== Phosphothreonine ==

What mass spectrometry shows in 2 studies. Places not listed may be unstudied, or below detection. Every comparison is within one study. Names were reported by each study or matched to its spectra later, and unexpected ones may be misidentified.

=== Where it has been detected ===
  edible part (Daucus carota): 1 study
  edible part (Fragaria x ananassa): 1 study
  edible part (Musa acuminata): 1 study
  edible part (Prunus persica): 1 study
  edible part (Solanum lycopersicum): 1 study
  edible part (Zea mays): 1 study
  lake water column (microbial community): 1 study